**NVIE_014480 Putative glyoxalase/bleomycin resistance domain protein in Nitrososphaera viennensis**

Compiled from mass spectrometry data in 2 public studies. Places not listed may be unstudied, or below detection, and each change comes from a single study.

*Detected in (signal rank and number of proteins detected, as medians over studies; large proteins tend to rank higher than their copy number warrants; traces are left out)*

  cultured cells; no. 260 of 1200 (1 study)

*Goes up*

  0.1 mM vs 2 mM inorganic carbon, with catalase [Nitrososphaera viennensis strain EN76 cultures]: 1.6× (n=9)
  0 mM vs 0.25 mM inorganic carbon, with pyruvate [Nitrososphaera viennensis strain EN76 cultures]: 2.6× (n=5)